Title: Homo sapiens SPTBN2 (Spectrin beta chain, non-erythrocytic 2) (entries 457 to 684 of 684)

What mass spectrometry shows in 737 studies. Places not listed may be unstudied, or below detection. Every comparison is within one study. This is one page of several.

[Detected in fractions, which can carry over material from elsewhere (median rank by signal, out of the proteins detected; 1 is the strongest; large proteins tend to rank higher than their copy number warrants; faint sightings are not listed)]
nasal epithelial cells, mucus  no. 510 of 4000 (1 study)
brain, sarkosyl-insoluble fraction  no. 440 of 2500 (1 study)
OVCAR-8 cells, cell surface  no. 330 of 1300 (1 study)
LNCaP cells, extracellular vesicles  no. 580 of 3800 (1 study)
RKO cells, culture medium  no. 450 of 2200 (1 study)
white matter, extracellular vesicles  no. 600 of 3500 (1 study)
HEK293 cells, mitochondria  no. 730 of 5200 (4 studies, 410 to 1900)
plasma cells, cell surface  no. 620 of 3500 (1 study)
middle frontal gyrus, membranes  no. 430 of 1700 (1 study)
MDA-MB-468 cells, culture medium  no. 520 of 2400 (1 study)
HEK293 cells, chromatin  no. 720 of 4500 (1 study)
retina, lysis buffer extract  no. 740 of 4400 (1 study)
NB-EBC1 cells, plasma membrane  no. 810 of 5000 (1 study)
NCCIT cells, membranes  no. 680 of 3400 (1 study)
PC-3 cells, extracellular vesicles  no. 720 of 3600 (1 study)
RS4;11 cells, cell surface  no. 630 of 2400 (1 study)
hippocampus, RIPA buffer extract  no. 840 of 4200 (1 study)
HEK293T cells, microsomes  no. 1100 of 6400 (1 study)
retina, RIPA buffer extract  no. 900 of 4600 (1 study)
fetal cortex cerebroids, cellular CHAPS-soluble fraction  no. 700 of 2700 (1 study)
liver, RIPA-soluble fraction  no. 640 of 2200 (1 study)
HAP1 cells, mitochondria  no. 820 of 2700 (1 study)
NBL-S cells, plasma membrane  no. 1100 of 4800 (1 study)
neuroblastoma xenograft, plasma membrane  no. 1300 of 4400 (1 study)
HEK293F cells, nucleus  no. 1500 of 5100 (1 study)
A549 cells, early endosomes (Homo sapiens with Influenza A virus)  no. 2000 of 7400 (1 study)

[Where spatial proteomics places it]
nucleus (UniProt gives cytoplasm and cytoskeleton)  NCI-H1975 cells, NCI-H2009 cells
nucleosol (UniProt gives cytoplasm and cytoskeleton)  HCC827 cells, MCF7 cells
chromatin (UniProt gives cytoplasm and cytoskeleton)  CFBE41o- cells

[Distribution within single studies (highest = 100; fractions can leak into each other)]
HCC1187 cells 100, SK-BR-3 cells 97, MCF7 cells 76, LCC2 cells 72, down to BT-549 cells 38
T47D cells 100, HCC1419 cells 58, HCC38 cells 52, MCF7 cells 51, down to CAL-51 cells 24
hepatocytes 100, Kupffer cells 2, liver sinusoidal endothelial cells 1, hepatic stellate cells 1
embryoid bodies 100, induced pluripotent stem cells 41, foreskin fibroblasts 22
RKO cells 100, HT-29 cells 52, induced pluripotent stem cells 52
embryoid bodies 100, embryonic stem cells 68, foreskin fibroblasts 54
embryoid bodies 100, embryonic stem cells 71, foreskin fibroblasts 53
RS4;11 cells cell surface 100, EBV B lymphoblastoid cells cell surface 67
UT-7 cells 100, RS4;11 cells 18, SET-2 cells 3, HL-60 cells 2, down to Kasumi-1 cells 1
697 cells 100, HAL-01 cells 58, P30-OHKUBO cells 49, Kasumi-9 cells 47, down to Kasumi-10 cells 11
COR-L24 cells 100, KYSE-270 cells 58, SU.86.86 cells 55, TT cells 49
SK-BR-3 cells membranes 100, PNT2 cells membranes 77
HEK293T cells 100, RPE1 cells 77, U2OS cells 60, HCT116 cells 36
Hep3B cells 100, Huh7 cells 100, SNU-182 cells 71, HuH-1 cells 65, down to HLE cells 2
MCF7 cells 100, LPS141 cells 18, K562 cells 18, A431 cells 16, down to BLM cells 5
SW1990 cells 100, HPAC cells 53, AsPC-1 cells 25, Panc 10.05 cells 17, down to PANC-1 cells 1
LNCaP cells 100, MCF7 cells 84, Jurkat cells 18, HEK293 cells 17, down to U2OS cells 3
Huh7 cells 100, Hep3B cells 100, SNU-182 cells 70, HuH-1 cells 66, down to HLE cells 2
NIH:OVCAR-3 cells 100, OVSAHO cells 66, CaOV3 cells 50, A2780 cells 42, down to SK-OV-3 cells 13
fractions of neural stem cells: nucleus 100, whole 45, cytosol 37
T47D cells mitochondria 100, MDA-MB-231 cells mitochondria 43, MCF-12F cells mitochondria 24
fractions of HEK293T cells: whole 100, microsomes 69, REEP5-positive ER membrane vesicles 37

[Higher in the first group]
primary human brain astrocytes cultured from healthy cortical tissue | HIV-1 and SARS-CoV-2 co-infection vs mock | 1.4× (n=3)
human cerebral organoids derived from stem cells | day 43 vs day 0 of differentiation | 1.4× (n=4)
human cerebral organoids derived from stem cells | day 70 vs day 0 of differentiation | 1.7× (n=4)
human cerebral organoids derived from stem cells | day 120 vs day 0 of differentiation | 1.7× (n=4)
human CHLA-25 Ewing sarcoma cells with doxycycline-inducible EWSR1-ERG shRNA | doxycycline-induced EWSR1-ERG knockdown vs untreated | 1.5× (n=3)
10-week cortical organoids differentiated from human induced pluripotent stem cells vs human induced pluripotent stem cells (UCLiOO017-A-1 line) | cortical organoids (IDMA medium) vs undifferentiated iPSCs | 5.4× (n=3)
10-week cortical organoids differentiated from human induced pluripotent stem cells vs human induced pluripotent stem cells (UCLiOO017-A-1 line) | cortical organoids (BrainPhys medium) vs undifferentiated iPSCs | 3.5× (n=3)
human Daoy medulloblastoma cells | LIN28B siRNA vs non-targeting control siRNA | 1.5× (n=3)
human neural stem cells differentiated in culture for 14 days vs human neural stem cells in culture | 14 days of differentiation (PBS) vs undifferentiated | 2.7× (n=3)
embryoid bodies differentiated from human hi12 iPSCs vs human hi12 induced pluripotent stem cells | embryoid bodies vs iPSCs | 2.4× (n=3)
embryoid bodies differentiated from human H9 embryonic stem cells vs human H9 embryonic stem cells | embryoid body differentiation vs undifferentiated stem cells | 1.4× (n=3)
embryoid bodies differentiated from human HS980 embryonic stem cells vs human HS980 embryonic stem cells | embryoid body differentiation vs undifferentiated stem cells | 1.4× (n=3)
human HAP1 cells | USP18 knockout vs wild type, both treated with IFN | 1.6× (n=3)
human HAP1 cells | IFNα2a vs untreated, in USP18 knockout | 1.9× (n=3)
human HCCLM3 hepatocellular carcinoma cells | TGFB1 (10 ng/mL, 48 h) vs untreated | 2.3× (n=3)
human HEK293 cells | MRPS27 knockout vs wild type | 1.8× (n=4)
hepatic progenitor cells (day 9 of differentiation) derived from human embryonic stem cells | HNF4A SUMO consensus motif mutant (K365R, D367A) vs wild type, at day 9 | 2.1× (n=4)
immature hepatocytes (day 16 of differentiation) derived from human embryonic stem cells | HNF4A DNA-binding domain deletion vs wild type, at day 16 | 3.2× (n=4)
proliferative early-passage human IMR90 lung fibroblasts | serum starvation (0.01% FBS, 1 day) vs complete medium | quantified only in Starvation (n=3)
induced hepatocytes differentiated from human iPSCs in culture vs human induced pluripotent stem cells | induced hepatocytes vs iPSCs, both control | 2.5× (n=5)
human iPSC-derived NGN2-induced glutamatergic neurons | differentiation time point 10 vs time point 1 | 4.2× (n=2)
H9 human embryonic stem cells differentiating into induced neurons by NGN2 induction | day 1 vs day 0 of neuronal differentiation | 3.1× (n=2)
H9 human embryonic stem cells differentiating into induced neurons by NGN2 induction | day 2 vs day 0 of neuronal differentiation | 6.7× (n=2)
H9 human embryonic stem cells differentiating into induced neurons by NGN2 induction | day 4 vs day 0 of neuronal differentiation | 10× (n=2)
H9 human embryonic stem cells differentiating into induced neurons by NGN2 induction | day 6 vs day 0 of neuronal differentiation | 10× (n=2); this study has 3 more such comparisons
human iPSC-derived NGN2-induced glial-free excitatory neurons (igNeurons) differentiated from iPSCs | 9 days of differentiation vs undifferentiated iPSCs | 5.3× (n=3)
human iPSC-derived NGN2-induced glial-free excitatory neurons (igNeurons) differentiated from iPSCs | day 40 neurons vs undifferentiated iPSCs | 4.9× (n=3)
human iPSC-derived cells carrying doxycycline-inducible NGN2, cultured feeder-free | day 7 of neuronal induction vs undifferentiated iPSCs | 8.8× (n=3)
human iPSC-derived cells carrying doxycycline-inducible NGN2, cultured feeder-free | day 14 of neuronal induction vs undifferentiated iPSCs | 7× (n=3)
human induced pluripotent stem cells 201B7 vs human dermal fibroblasts HDF1388 in culture | iPSC 201B7 vs parental dermal fibroblasts | quantified only in iPSC (n=3)
human induced pluripotent stem cells differentiated into keratinocytes in culture | day 17 of differentiation vs day 0 | 4.3× (n=5)
human KOLF2.1J iPSCs differentiated into neurons in culture | day 3 of neuronal differentiation vs undifferentiated iPSCs | 10× (n=5)
human KOLF2.1J iPSCs differentiated into neurons in culture | day 7 of neuronal differentiation vs undifferentiated iPSCs | 20× (n=5)
human KOLF2.1J iPSCs differentiated into neurons in culture | day 10 of neuronal differentiation vs undifferentiated iPSCs | 18× (n=5)
human KOLF2.1J iPSCs differentiated into neurons in culture | day 14 of neuronal differentiation vs undifferentiated iPSCs | 15× (n=5); this study has 2 more such comparisons
human NGN3-inducible iPSC-derived neurons (NGN3m line) differentiated in culture | day 3 vs day 0 of doxycycline-induced NGN3 differentiation | 14× (n=3)
human NGN3-inducible iPSC-derived neurons (NGN3m line) differentiated in culture | day 5 vs day 0 of doxycycline-induced NGN3 differentiation | 37× (n=3)
human NGN3-inducible iPSC-derived neurons (NGN3m line) differentiated in culture | day 5 vs day 3 of doxycycline-induced NGN3 differentiation | 2.6× (n=3)
human Ff-I01 iPSCs differentiated into hepatocyte-like cells in 2D culture | day 9 of differentiation vs day 0 iPSCs | 1.7× (n=3)
human Ff-I01 iPSCs differentiated into hepatocyte-like cells in 2D culture | day 11 of differentiation vs day 0 iPSCs | 3.2× (n=3)
human Ff-I01 iPSCs differentiated into hepatocyte-like cells in 2D culture | day 13 of differentiation vs day 0 iPSCs | 5.2× (n=3)
human Ff-I01 iPSCs differentiated into hepatocyte-like cells in 2D culture | day 17 of differentiation vs day 0 iPSCs | 4.6× (n=2)
human JMSU1 bladder cancer cells | erdafitinib-resistant vs parental | 2.9× (n=3)
adjacent non-tumour kidney tissue from patients with chromophobe renal cell carcinoma | chromophobe renal cell carcinoma tumour vs adjacent healthy kidney tissue | 3× (n=10)
human LUHMES cells differentiated towards neurons in culture | day 15 of differentiation vs day 0, wild type | 1.7× (n=3)
serum-free culture medium of human MDA-MB-231 breast cancer cells | palbociclib (7 days) vs DMSO | 1.5× (n=3)
human iPSC-derived patterned motor neurons | differentiation time point 10 vs time point 1 | 3.8× (n=2)
primary human myotubes differentiated in culture from skeletal muscle myoblasts in serum-free medium | day 10 vs day 1 of differentiation, without IGF1 | 2.2× (n=4)
human OCI-Ly18 diffuse large B cell lymphoma cells | EZH2 inhibitor vs DMSO | 1.5× (n=4)
human OE33 oesophageal adenocarcinoma cells | radioresistant OE33R vs parental radiosensitive OE33P | 1.5× (n=4)
human ReNcell neural stem cells differentiated into neurons | day 8 vs day 0 of neuronal induction, 2D culture | 1.4× (n=2)
human ReNcell neural stem cells differentiated into neurons | day 18 vs day 0 of neuronal induction, 2D culture | 1.9× (n=2)
human ReNcell neural stem cells differentiated into neurons | day 18 vs day 0 of neuronal induction, 3D culture | 1.3× (n=2)
human SH-SY5Y neuroblastoma cells | differentiated vs undifferentiated, wild type | 2.7× (n=3)
full-thickness skin biopsies from leg wounds of healthy older adults | 2 days after wounding vs 1 day after wounding | 1.5× (n=14)
human SKOV3-IP1 ovarian cancer cells | 500 nM decitabine vs untreated | 3.6× (n=3)
human pluripotent stem cells differentiating into cerebral organoids | 8 days vs 0 min of differentiation | 1.4× (n=4)
human SW620 colorectal adenocarcinoma cells vs human SW480 colorectal adenocarcinoma cells | SW620 vs SW480 cells | 1.6× (n=3)
human WaGa Merkel cell carcinoma cells | TA shRNA knockdown vs no knockdown, both with doxycycline for 9 days | 1.8× (n=3)
human WaGa Merkel cell carcinoma cells | TA shRNA knockdown vs wild type (10 days) | 1.9× (n=3)

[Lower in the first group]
human 22Rv1 prostate cancer cells vs human RWPE-1 benign prostate epithelial cells | 22Rv1 prostate cancer cells vs benign RWPE-1 cells, both in MEM | 3.6× (n=3)
human A1847 ovarian cancer cells | dBET6-resistant vs parental | 3.2× (n=4)
human A549 lung carcinoma cells (lysate) | actinomycin D + nutlin-3a vs untreated | 1.8× (n=3)
aortic valve tissue from human patients | severe calcific aortic stenosis vs non-stenotic controls | 2.8× (n=9)
primary B cells isolated from human peripheral blood and cultured | EBV infection (2 days) vs uninfected | 2.1× (n=3)
primary B cells isolated from human peripheral blood and cultured | EBV infection (4 days) vs uninfected | 1.7× (n=3)
primary B cells isolated from human peripheral blood and cultured | EBV infection (7 days) vs uninfected | 1.7× (n=3)
primary B cells isolated from human peripheral blood and cultured | EBV infection (14 days) vs uninfected | 1.5× (n=3)
chromatin fraction of human BLaER1 cells | 24 h after induction vs uninduced, both DMSO vehicle | 1.5× (n=3)
surgically resected breast tissue from patients with triple-negative breast cancer | triple-negative breast tumor vs matched adjacent non-tumor tissue | 2.1× (n=9)
brain microvessels isolated from post-mortem human cortex | development group (neonates and infants) vs children and adults | 1.9× (n=10)
differentiated epithelial cells of human colon organoids grown in vitro vs stem cells of human colon organoids grown in vitro | differentiated cells vs stem cells | 1.7× (n=3)
colorectal cancer patient-derived organoid cells expanded in culture | interferon gamma (600 ng/ml, 48 h) vs DMSO vehicle control | 1.6× (n=3)
secreted proteins in conditioned medium of cultured human cells | STM METTL3 inhibitor vs DMSO | 1.8× (n=4)
human H9 embryonic stem cells grown on Matrigel after passage on mouse feeder fibroblasts | DAP5 shRNA knockdown vs non-targeting shRNA | 2× (n=4)
esophageal biopsies from people | active eosinophilic esophagitis vs controls without active disease | 1.9× (n=15)
mitoplasts from human HEK293 cells | ATPAF1, ATPAF2 and FMC1 triple knockout vs wild type | 1.5× (n=2)
human HEK293T cells | miR-34a vs negative control siRNA | 1.6× (n=5)
human HEK293T cells | abasic-modified miR-34a vs negative control siRNA | 1.7× (n=5)
lysosomes purified from human HEK293T cells | LYSET knockout vs wild type | 1.7× (n=3)
3D spheroids of primary human hepatocytes | two weeks vs one week in culture, untreated | 1.9× (n=3)
human HL-60 acute myeloid leukemia cells | venetoclax-azacitidine resistant subline vs parental | 1.9× (n=4)
human HT-29 colorectal adenocarcinoma cells | 50 µM mitragynine (24 h) vs DMSO vehicle | quantified only in vehicle control (n=5)
proliferative early-passage human IMR90 lung fibroblasts | hydrogen peroxide (2 h, lysed 24 h later) vs untreated | 1.5× (n=3)
human IMR90 lung fibroblasts | 8 uM Bortezomib (4 h) vs untreated, proliferative cells | 1.8× (n=4)
human IMR90 lung fibroblasts | 8 uM Bortezomib (4 h) vs untreated, senescent cells | 1.5× (n=4)
laser-microdissected inner epidermis (excluding stratum corneum) of human skin biopsies | lesional vs non-lesional skin of psoriasis patients | 2× (n=8)
laser-microdissected inner epidermis (excluding stratum corneum) of human skin biopsies | lesional psoriasis skin vs healthy control skin | 2.3× (n=8)
human iPSC-derived cardiomyocytes | day 60 vs day 5 of maturation, cTnC D65A mutant | 6.2× (n=3)
human iPSC-derived endothelial cells vs human induced pluripotent stem cells | iPSC-derived endothelial cells (day 21) vs undifferentiated iPSCs | 2.8× (n=3)
human induced pluripotent stem cells differentiated into keratinocytes in culture | passage 0 vs day 17 of differentiation | 2.1× (n=5)
human Ff-I01 iPSCs differentiated into hepatocyte-like cells in 2D culture | day 4 of differentiation vs day 0 iPSCs | 1.4× (n=2)
human jejunal enteroids derived from adult stem cells | basal-out suspension culture vs Matrigel culture, both in differentiation medium for 6 days | 3.7× (n=4)
human jejunal enteroids derived from adult stem cells | apical-out suspension culture vs Matrigel culture, both in differentiation medium for 6 days | 6.3× (n=4)
human K562 leukemia cells | CDS2 knockout vs control sgRNA | 1.7× (n=4)
lysosomes isolated by Lyso-IP from human K562 CRISPRi cells (total lysosomal extract) | ATP6V1E1 knockdown vs non-targeting control | 1.8× (n=3)
human K562 chronic myeloid leukemia cells and their imatinib-resistant derivative ImR | imatinib-resistant ImR vs parental K562, both drug-free | 1.8× (n=4)
liver tissue from patients with hepatocellular carcinoma | hepatocellular carcinoma tumor vs adjacent non-tumor tissue | 8.8× (n=124)
liver tissue of hepatocellular carcinoma patients | hepatocellular carcinoma tumor vs matched adjacent non-tumor tissue | 14× (n=8)
immune cell-depleted cell pellets (tumor, hepatocyte and stromal cells) from liver tissue of patients with hepatocellular carcinoma | hepatocellular carcinoma tumor vs adjacent non-tumorous liver | 7.6× (n=29)
RIPA-insoluble protein fraction of human liver tissue | severe alcohol-related hepatitis vs healthy liver | 8.3× (n=11)
RIPA-insoluble protein fraction of human liver tissue | severe alcohol-related hepatitis vs alcohol-related cirrhosis | 2.9× (n=11)
human LNCaP prostate cancer cells vs human RWPE-1 benign prostate epithelial cells | LNCaP prostate cancer cells vs benign RWPE-1 cells, both in MEM | 2× (n=3)
human MCF-7 breast cancer cells FACS-sorted from 3D spheroids | co-culture with neural progenitor cells vs spheroids alone | 1.3× (n=4)
human MCF7 breast cancer cells | long-term estrogen-deprived (LTED) vs parental, both serum-starved and unstimulated | 2.5× (n=3)
human MCF7 breast cancer cells | long-term estrogen-deprived (LTED) cells in their own estrogen-free medium vs parental cells in normal medium | 2.8× (n=3)
human MCF7 breast cancer cells | long-term estrogen deprivation vs parental regular medium | 2.9× (n=3)
primary human myotubes differentiated in culture from skeletal muscle myoblasts in serum-free medium | IGF1 supplementation vs none, day 8 of differentiation | 1.6× (n=4)
primary human myotubes differentiated in culture from skeletal muscle myoblasts in serum-free medium | IGF1 supplementation vs none, day 9 of differentiation | 1.7× (n=4)
primary human myotubes differentiated in culture from skeletal muscle myoblasts in serum-free medium | IGF1 supplementation vs none, day 10 of differentiation | 2× (n=4)
human NCI-H1944 lung adenocarcinoma cells | IFN-γ (48 h) vs no IFN-γ, both with negative control siRNA | 1.4× (n=3)
human NCI-H1944 lung adenocarcinoma cells | IFN-γ (48 h) vs no IFN-γ, both with PTP4A1 siRNA | 1.4× (n=3)
hSYN1::dTomato-positive cells FACS-sorted from telencephalic organoids grown from human H9 dual reporter stem cells | day 120 vs day 40 in hSYN1::dTomato+ neurons | 1.6× (n=3)
human PC3 prostate cancer cells vs human RWPE-1 benign prostate epithelial cells | PC3 prostate cancer cells vs benign RWPE-1 cells, both in MEM | 1.5× (n=3)
human induced pluripotent stem cell-derived retinal pigment epithelium monolayers | 48 h after enzymatic dissociation vs undissociated monolayer | 1.7× (n=3)
in vitro differentiated human SGBS adipocytes | rosiglitazone vs DMSO (8 days) | 1.6× (n=3)
in vitro differentiated human SGBS adipocytes | 10 µM TBBPA vs DMSO (8 days) | quantified only in DMSO 8 days (n=4)
in vitro differentiated human SGBS adipocytes | 10 µM TCBPA vs DMSO (8 days) | 1.9× (n=4)
human SH-SY5Y neuroblastoma cells | retinoic acid (7 days) vs vehicle | 3.2× (n=3)
human SH-SY5Y neuroblastoma cells | FT671 vs DMSO, undifferentiated | 1.9× (n=3)
human SH-SY5Y neuroblastoma cells | retinoic acid in 10% FBS for 6 days vs undifferentiated | 1.6× (n=3)
human SH-SY5Y neuroblastoma cells | retinoic acid then retinoic acid plus TPA in 10% FBS for 6 days vs undifferentiated | 2.5× (n=3)
human SH-SY5Y neuroblastoma cells | retinoic acid in 3% FBS for 6 days vs undifferentiated | 1.7× (n=3)
human SH-SY5Y neuroblastoma cells | retinoic acid then retinoic acid plus TPA in 3% FBS for 6 days vs undifferentiated | 2× (n=3)
human SKBR3 cells | 10-fold excess cysteine vs complete medium (24 h) | 1.8× (n=3)

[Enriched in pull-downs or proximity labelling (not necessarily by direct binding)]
PhastID proximity-labeling streptavidin pull-downs from human A549 cells | wild-type KRAS PhastID pull-down vs no-bait control | 110× (n=3)
PhastID proximity-labeling streptavidin pull-downs from human A549 cells | KRAS G12C PhastID pull-down vs no-bait control | 81× (n=3)
PhastID proximity-labeling streptavidin pull-downs from human A549 cells | KRAS G12D PhastID pull-down vs no-bait control | 67× (n=3)
streptavidin pull-downs from human cells expressing MyrPalm-BirA* | biotin vs no biotin in MyrPalm-BirA* cells | quantified only in MyrPalm plus biotin (n=4)
streptavidin pull-downs from human cells expressing MyrPalm-BirA* vs streptavidin pull-downs from human cells expressing BirA* | MyrPalm-BirA* with biotin vs non-targeted BirA* | quantified only in MyrPalm plus biotin (n=3)
streptavidin pull-downs from human cells expressing miniTurbo-OPTN-GFP | biotin labeling vs no biotin, both after bafilomycin A1 pretreatment | 18× (n=4)
biotinylated DNA pull-downs from nuclear extracts of human glioblastoma stem cells | IQGAP3 promoter region 1 DNA pull-down vs control pull-down | 31× (n=2)
biotinylated DNA pull-downs from nuclear extracts of human glioblastoma stem cells | IQGAP3 promoter region 2 DNA pull-down vs control pull-down | 29× (n=2)
streptavidin pull-downs from human Flp-In T-REx HEK293 cells expressing BirA* fusion proteins, treated with tetracycline and biotin | EPHB6-BirA*-FLAG pull-down vs YFP-BirA*-FLAG control | 9.4× (n=3)
human 293T cells expressing APEX2 alone or APEX2-tagged ER exit site components | APEX2-SEC13 vs APEX2 alone, in parental cells | quantified only in PAR SEC13 (n=4)
human 293T cells expressing APEX2 alone or APEX2-tagged ER exit site components | APEX2-SEC13 vs APEX2 alone, in TECPR2 mutant cells | quantified only in MUT SEC13 (n=4)
streptavidin pull-downs from human HEK293T cells | miniTurbo-CSNK1G1 (30 min biotin) vs miniTurbo-V5 alone (60 min biotin) | 150× (n=3)
streptavidin pull-downs from human HEK293T cells | miniTurbo-CSNK1G2 (30 min biotin) vs miniTurbo-V5 alone (60 min biotin) | 51× (n=3)
streptavidin pull-downs from human HEK293T cells | miniTurbo-CSNK1G3 (30 min biotin) vs miniTurbo-V5 alone (60 min biotin) | 64× (n=3)
biotinylated peptide pull-downs from human HEK293T cell lysate | EGFR PRM peptide pull-down vs scrambled peptide pull-down | 2.1× (n=3, technical repeats)
streptavidin pull-downs from human HEK293 T-REx cells expressing BirA*-FLAG fusions, induced with tetracycline and treated with biotin | EPHA2-BirA*-FLAG BioID vs YFP-BirA*-FLAG control | 9.9× (n=3)
anti-His magnetic bead pull-downs from lysates of human Huh7 cells | His-VHHp62 pull-down vs beads without VHHp62 | 2.8× (n=3)
centrosome-bait immunoprecipitates from iPSC-derived human neurons (day 40) | CDK5RAP2 pull-down vs no-antibody control | quantified only in CDK5RAP2 (n=4)
RNA-binding protein pull-downs from human Jurkat T cells co-incubated with EVs from RBE cells | EV RNA-tagged pull-down vs control, 3 h co-incubation | quantified only in EV RNA 3 h (n=3)
RNA-binding protein pull-downs from human Jurkat T cells co-incubated with EVs from RBE cells | EV RNA-tagged pull-down vs control, 5 h co-incubation | quantified only in EV RNA 5 h (n=3)
RIME pull-downs from human MCF-7 cells | TRIM24 pull-down vs IgG | quantified only in MCF-7 TRIM24 (n=4)
anti-FLAG pull-downs from human RCC4 cells | Flag-VHL pull-down vs control pull-down | quantified only in Flag-VHL (n=3)

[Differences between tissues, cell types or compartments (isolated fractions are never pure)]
Homo sapiens A549 cells | late vs early endosomes, infected without amphotericin B | 2.5× lower (n=3)
Homo sapiens | primary adipocytes vs stromal vascular fraction | 1.6× lower (n=7)
archival FFPE triple-negative breast cancer tissue, laser-microdissected cellular neighborhoods | immune-enriched vs tumor-enriched cellular neighborhood | 2.2× lower (n=4)
cortical brain tissue of healthy adult humans | isolated cerebral vessels vs bulk cortical tissue | 4.2× lower (n=4)
Homo sapiens cultured cells | nucleus vs cytoplasm in mock-infected cells | 280× higher (n=4)
laser-microdissected epithelial cells from human fallopian tube lesions and high-grade serous carcinoma | FOXJ1-positive vs FOXJ1-negative epithelium | 1.6× lower (n=25)
Homo sapiens | fibroblasts vs iPSCs | 1.9× lower (n=3)
Homo sapiens | foreskin fibroblasts vs HS980 embryonic stem cells | 1.3× lower (n=3)
Homo sapiens HEK293F cells | nuclear fraction vs cytoplasmic fraction | 5.3× higher (n=4)
human HEK293T cells expressing cleavable epitope-tagged REEP5 | microsomes vs cell lysate | 1.5× lower (n=3)
Homo sapiens | hepatic stellate cells vs hepatocytes | 580× lower (n=3)
Homo sapiens | HUVECs vs iPSCs | 4.3× lower (n=3)
Homo sapiens | KURAMOCHI vs OVSAHO cells | 1.6× lower (n=6)
Homo sapiens | KURAMOCHI vs NIHOVCAR3 cells | 2.5× lower (n=6)
Homo sapiens | liver sinusoidal endothelial cells vs hepatocytes | 720× lower (n=3)
Homo sapiens | MCF-7 vs HEK293 cells | 2.8× higher (n=3)
human neural stem cells | nucleus vs whole cell input | 2.2× higher (n=4)
human neural stem cells | nucleus vs cytosol | 2.4× higher (n=4)
Homo sapiens | hSYN1::dTomato+ neurons vs SOX2::EGFP+ progenitors at day 40 | 1.7× higher (n=3)
Homo sapiens | ductal organoids vs exocrine tissue | 3.6× lower (n=2)
Homo sapiens | RKO cells vs iPSCs | 1.9× higher (n=3)
Homo sapiens | skull vs pelvis | 1.5× higher (n=15)

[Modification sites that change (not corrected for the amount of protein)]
S2171 phosphorylation (O15020): human NCI-H358 lung cancer cells | MRTX1257 (72 h) vs DMSO | 1.3× higher (n=4)
S2171 phosphorylation (O15020): human RPE-1 retinal pigment epithelial cells | kinase-dead DYRK1A(K188R)-SFB vs wild-type DYRK1A-SFB overexpression | 1.5× lower (n=4)
S2171 phosphorylation (O15020): human SU-DHL-4 cells | additional 10% serum (10 min) vs untreated | 2.4× higher (n=4)
S2359 phosphorylation (O15020): human BL-2 Burkitt lymphoma cells | 30 min anti-IgM stimulation vs unstimulated, both with DMSO solvent | 1.4× higher (n=2)
S2359 phosphorylation (O15020): human BT-474 cells | 10% serum (10 min) vs untreated | 8.2× higher (n=4)
S31 phosphorylation (O15020): human retinal pigment epithelial cells | okadaic acid vs untreated | 1.5× higher (n=3)
T2354 phosphorylation (O15020): human BT-474 cells | 10% serum (10 min) vs untreated | 3.9× lower (n=4)
Y1676 phosphorylation (O15020): human SW620 colorectal carcinoma cells | regorafenib, selumetinib, vemurafenib and GDC-0994 combination vs vehicle | 2.2× lower (n=2)